Tgfbr2 (TGF-beta receptor type-2), Mus musculus

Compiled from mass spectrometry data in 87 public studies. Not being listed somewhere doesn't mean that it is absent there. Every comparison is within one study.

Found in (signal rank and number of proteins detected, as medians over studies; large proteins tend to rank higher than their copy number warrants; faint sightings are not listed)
• podocytes: no. 1500 of 7400 (1 study)
• cerebrospinal fluid: no. 870 of 2200 (1 study)
• pulmonary artery smooth muscle cells: no. 890 of 2200 (1 study)
• glomeruli: no. 2700 of 9700 (1 study)
• glomerular endothelial cells: no. 1900 of 4000 (1 study)
• bEnd.3 cells: no. 2600 of 5300 (2 studies, 2100 to 3100)
• pancreatic cancer cells: no. 3000 of 7100 (1 study)
• sciatic nerve: no. 3000 of 6700 (2 studies, 2900 to 3100)
• glomerulus: no. 2900 of 6300 (3 studies, 1900 to 5000)
• B cells: no. 3300 of 6800 (2 studies, 2700 to 3900)
• mast cells: no. 3300 of 6600 (1 study)
• cytotoxic T cells: no. 3300 of 6300 (2 studies, 2900 to 3700)
• naive CD4+ T cells: no. 2700 of 4200 (2 studies, 2600 to 2800)
• skin fibroblasts: no. 3000 of 5400 (1 study)
• fibroblasts: no. 3800 of 7900 (1 study)
• T-cell blasts: no. 2800 of 4100 (1 study)
• MH22a cells: no. 3500 of 6300 (1 study)
• J774A.1 cells: no. 3500 of 5900 (1 study)
• activated CD4+ T cells: no. 3000 of 4400 (1 study)
• liver sinusoidal endothelial cells: no. 3700 of 6500 (1 study)
• liver-recruited macrophages: no. 3200 of 4600 (1 study)
• lung: no. 4100 of 7400 (6 studies, 3700 to 5100)
• Hepa 1-6 cells: no. 4200 of 7800 (1 study)
• brain endothelial cells: no. 3900 of 6400 (2 studies, 3300 to 4400)
• thoracic aorta: no. 4400 of 7900 (1 study)
• kidney glomerulus: no. 4700 of 8800 (1 study)
• embryonic fibroblasts: no. 4200 of 6900 (9 studies, middle half 4100 to 4600)
• NIH-3T3 cells: no. 4200 of 6800 (1 study)
• microglia: no. 4600 of 8000 (2 studies, 4100 to 5000)
• C2C12 cells: no. 4400 of 7200 (1 study)
• CD8+ T cells: no. 4300 of 6700 (5 studies, 3900 to 4500)
• CD4+ T cells: no. 4600 of 7100 (3 studies, 4300 to 4800)
• subcutaneous adipose tissue: no. 5400 of 8700 (1 study)
• dorsal root ganglion: no. 5500 of 8800 (2 studies, 4700 to 6300)
• bone marrow-derived macrophages: no. 5200 of 7800 (1 study)
• colon: no. 5100 of 7500 (1 study)
• visceral adipose tissue: no. 5500 of 8700 (1 study)
• brown adipose tissue: no. 5300 of 7900 (1 study)
• spleen: no. 5600 of 8500 (2 studies, 5400 to 5800)
• hepatoma cells: no. 5700 of 8600 (1 study)

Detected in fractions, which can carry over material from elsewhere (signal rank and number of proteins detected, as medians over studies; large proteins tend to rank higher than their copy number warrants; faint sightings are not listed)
• pancreatic cancer cells, cell surface: no. 140 of 590 (1 study)
• M1 myeloid leukemia cells, cell surface: no. 190 of 800 (1 study)
• B16-F1 cells, extracellular vesicles: no. 270 of 1500 (1 study)
• dermal microvascular endothelial cells, extracellular vesicles: no. 430 of 3300 (1 study)
• B16-F1R2 cells, extracellular vesicles: no. 300 of 1500 (1 study)
• B16-F10 cells, extracellular vesicles: no. 440 of 1500 (1 study)
• T-cell blasts, T-cell immunological synaptosomes: no. 650 of 3300 (1 study)
• cytotoxic T cells, extracellular vesicles: no. 450 of 1500 (1 study)
• T-cell blasts, exosomes: no. 850 of 3100 (1 study)
• kidney, nuclear extract: no. 1500 of 7200 (1 study)
• small intestinal epithelial cells, membranes: no. 1600 of 6400 (1 study)
• liver, nuclear extract: no. 1700 of 6500 (1 study)

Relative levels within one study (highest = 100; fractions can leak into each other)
• paw skin 100, sciatic nerve 34, dorsal root ganglion 16
• fractions of 4T1 cells: small extracellular vesicles 100, blebbisomes 37, motile vesicles 35, large extracellular vesicles 11, down to 2800 g pellet 6

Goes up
• trametinib plus nintedanib (3 days) vs untreated — secreted proteins in concentrated culture supernatant of mouse 9091 pancreatic cancer cells — 3× (n=3)
• trametinib plus nintedanib (7 days) vs untreated — secreted proteins in concentrated culture supernatant of mouse 9091 pancreatic cancer cells — 4.8× (n=3)
• Compound 27 Elovl1 inhibitor (5 days) vs vehicle — cytoplasmic fraction of bone marrow cells from INR leukemic mice co-cultured with bone marrow endothelial cells — 1.9× (n=3)
• Compound 27 Elovl1 inhibitor (7 days) vs vehicle — membrane fraction of bone marrow cells from INR leukemic mice co-cultured with bone marrow endothelial cells — 2.1× (n=3)
• Dot1l knockout vs wild type — mouse CD8 T cells activated and expanded in culture for 8 days — 1.6× (n=4)
• wild-type Citrobacter rodentium infection vs uninfected — intestinal epithelial cells isolated from the colon of mice — 1.3× (n=2)
• CCl4 vs olive oil control — liver of male C57BL/6 mice — 1.4× (n=3)
• IL-4 vs untreated — cultured primary mouse mast cells — 2.2× (n=4)
• IgE and IL-4 vs untreated — cultured primary mouse mast cells — 2.4× (n=4)
• IL-4 and IL-33 vs untreated — cultured primary mouse mast cells — 3× (n=4)
• IgE, IL-4 and IL-33 vs untreated — cultured primary mouse mast cells — 2.8× (n=4)
• osmotic stress (sucrose 450 mosm/L, 24 h) vs control medium, both mock transfected — mouse embryonic fibroblast (MEF) cells — 4.2× (n=5)
• tirapazamine-resistant subline (kept in 5 µM tirapazamine) vs parental line — mouse MH22a hepatoma cells — 1.3× (n=3)
• fluvastatin pre-treatment vs none, both LPS + IL-4 in cholesterol-free medium — splenic B cells from adult C57BL/6J mice — 1.9× (n=4)
• pathogenic Th2 (TSLP + anti-GITR) vs classical Th2 polarisation, in HDAC1 knockout cells — in vitro polarised CD4+ T cells from spleen and lymph nodes of mice — 1.5× (n=4)

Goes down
• anti-IgM + anti-CD40 + IL-4 (40 h) vs naive — B cells purified from lymph nodes of adult C57BL/6 mice — 4.6× (n=3)
• anti-IgM + IL-4 (40 h) vs naive — B cells purified from lymph nodes of adult C57BL/6 mice — 2.5× (n=3)
• CD3/CD28 activation for 24 h vs non-stimulated, empty vector — primary CD4+ T cells from mice transduced with an empty vector — 1.7× (n=4)
• day 3 vs day 0 of reprogramming, CYLD-deficient — mouse embryonic fibroblasts and early iPSC colonies during reprogramming with Yamanaka factors — 2.3× (n=3)
• 200 nM halofuginone (5 h) vs untreated, in eIF2α S/S cells — mouse embryonic fibroblasts with wild-type eIF2α (S/S) — 1.4× (n=2)
• 200 nM halofuginone (5 h) vs untreated, in eIF2α A/A cells — mouse embryonic fibroblasts with non-phosphorylatable eIF2α (S51A, A/A) — 1.5× (n=2)
• Clpp knockout vs control, both with non-targeting siRNA — immortalized mouse embryonic fibroblasts — quantified only in control (n=3)
• Lonp1 siRNA knockdown (48 h) vs non-targeting siRNA — immortalized mouse embryonic fibroblasts — quantified only in control (n=3)
• Clpp knockout plus Lonp1 knockdown vs control — immortalized mouse embryonic fibroblasts — quantified only in control (n=3)
• day 21 vs day 7 of osteogenic differentiation — matrix vesicles isolated from extracellular matrix of MC3T3-E1 mouse osteoblast cultures — 1.6× (n=3)
• siRNA knockdown vs negative control siRNA — cultured NG2-positive pericytes from mouse skin — 2.8× (n=3)
• IRE1 knockout vs wild type — murine T cells — 1.9× (n=3)

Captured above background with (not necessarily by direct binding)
• FZD4-BioID pull-down vs GFP-BioID pull-down — streptavidin pull-downs of V5-FZD4-BioID from mouse bEnd.3 brain endothelial cells vs streptavidin pull-downs of GFP-BioID from mouse bEnd.3 brain endothelial cells — 22× (n=2)
• TGM1 pull-down vs control pull-down — neutravidin pull-downs from mouse J774A.1 macrophage cells — quantified only in TGM1 (n=3)
• 3XFLAG-YAP pull-down vs 3XFLAG-Ruby pull-down — anti-FLAG pull-downs from conditionally immortalized mouse podocytes (hsMPs) expressing 3XFLAG-tagged protein — quantified only in YAP bait (n=5)
• TGM1 pull-down vs control pull-down — neutravidin pull-downs from mouse splenocytes — quantified only in TGM1 (n=3)

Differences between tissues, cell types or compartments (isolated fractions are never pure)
• MoVes vs small EVs — extracellular vesicles from mouse 4T1 breast cancer cells — 2.6× lower (n=3)
• kidney vs liver, ZT7 — Mus musculus nuclear extract — 2.6× lower (n=3)
• lung vs liver, ZT7 — Mus musculus nuclear extract — 1.8× lower (n=3)
• lung vs liver, ZT10 — Mus musculus nuclear extract — 3.4× lower (n=3)
• mesangial cells vs endothelial cells — Mus musculus — 2.6× lower (n=5)
• podocytes vs endothelial cells — Mus musculus — quantified only in endothelial (n=5)
• TIS vs parental cell lysate — Mus musculus T-cell blasts — 23× higher (n=3)
• exosomes vs parental cell lysate — Mus musculus T-cell blasts — 21× higher (n=3)
• TIS vs parental cell lysate — Mus musculus T-cell blasts — 59× higher (n=3)
• exosomes vs parental cell lysate — Mus musculus T-cell blasts — 6.8× higher (n=3)

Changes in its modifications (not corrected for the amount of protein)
• S548 phosphorylation (Q62312): Fgfr2 lacking exon 18 fused to Bicc1 vs full-length Fgfr2 fused to Bicc1 — mouse NMuMG mammary epithelial cells stably expressing the indicated construct — 2.8× lower (n=3)
• S553 phosphorylation (Q62312): 32 °C vs 37 °C, both in 350 mOsm/l medium — quiescent primary lung fibroblasts from mice, grown to confluence in culture — 1.4× higher (n=2)
• S553 phosphorylation (Q62312): Fgfr2 lacking exon 18 vs full-length Fgfr2 — mouse NMuMG mammary epithelial cells stably expressing the indicated construct — 2× lower (n=4)
• S553 phosphorylation (Q62312): Fgfr2 lacking exon 18 fused to Bicc1 vs full-length Fgfr2 fused to Bicc1 — mouse NMuMG mammary epithelial cells stably expressing the indicated construct — 2× lower (n=3)
• Y424 phosphotyrosine (Q62312): Fgfr2 lacking exon 18 vs full-length Fgfr2 — mouse NMuMG mammary epithelial cells stably expressing the indicated construct — 4.4× lower (n=3)
• Y470 phosphotyrosine (Q62312): Fgfr2 lacking exon 18 vs full-length Fgfr2 — mouse NMuMG mammary epithelial cells stably expressing the indicated construct — 3.9× lower (n=3)